Meropenem-reactive enzymes in replicating Mycobacterium abscessus clinical strain M9510 lysates

M9510 is a clinical isolate of Mycobacterium abscessus subspecies massiliense, from a patient with cystic fibrosis, and it is less susceptible to carbapenems than the reference strain. Lysates from actively growing cultures were labeled with a biotin-tagged meropenem probe that covalently traps beta-lactam-reactive enzymes, then enriched on streptavidin and compared with lysates handled without probe. Carbapenems target both penicillin-binding proteins and L,D-transpeptidases of the peptidoglycan cell wall.

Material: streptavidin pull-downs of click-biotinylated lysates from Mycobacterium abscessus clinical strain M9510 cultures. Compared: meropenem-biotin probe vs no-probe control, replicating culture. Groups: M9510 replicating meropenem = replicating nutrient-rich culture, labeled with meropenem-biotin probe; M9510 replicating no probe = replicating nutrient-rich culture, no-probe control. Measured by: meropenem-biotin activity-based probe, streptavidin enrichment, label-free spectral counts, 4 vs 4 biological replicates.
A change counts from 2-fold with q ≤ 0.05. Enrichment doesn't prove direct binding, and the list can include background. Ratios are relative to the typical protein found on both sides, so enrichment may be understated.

Of 2312 proteins compared, 18 were enriched.

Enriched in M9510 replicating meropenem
- L,D-transpeptidase 1 (MABS95_03192)  30x, 4/4 agree
- Acylamidase (MABS95_04697)  21x, 4/4 agree
- putative protein (MABS95_02813)  3.5x, 4/4 agree

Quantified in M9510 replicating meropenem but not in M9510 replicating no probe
- Penicillin-binding protein 1A (MABS95_04883)  4/4 replicates
- hypothetical protein (MABS95_04591)  4/4 replicates
- Penicillin-binding protein A (MABS95_00035)  4/4 replicates
- Biosynthetic peptidoglycan transglycosylase (MABS95_00381)  4/4 replicates
- Carboxypeptidase (MABS95_00588)  4/4 replicates
- L,D-transpeptidase 2 (MABS95_01613)  4/4 replicates
- D-alanyl-D-alanine carboxypeptidase DacB (MABS95_03264)  4/4 replicates
- hypothetical protein (MABS95_03773)  4/4 replicates
- Penicillin-binding protein PbpB (MABS95_01987)  4/4 replicates
- hypothetical protein (MABS95_02855)  4/4 replicates
- Putative D-alanyl-D-alanine carboxypeptidase (MABS95_04856)  4/4 replicates
- putative L,D-transpeptidase 3 (MABS95_04831)  4/4 replicates
- hypothetical protein (MABS95_00620)  4/4 replicates
- D-aminopeptidase (MABS95_00303)  4/4 replicates
- hypothetical protein (MABS95_04404)  4/4 replicates

L,D-transpeptidases 1, 2 and 3, penicillin-binding proteins 1A, A and PbpB, a peptidoglycan transglycosylase and several D-alanyl-D-alanine carboxypeptidases make up much of the enriched set, alongside several uncharacterized proteins. Rows with a fold value were also seen without probe, so part of their signal is background binding to the beads. The six probe-labeled runs come from four cultures, so some are repeat measurements of the same culture.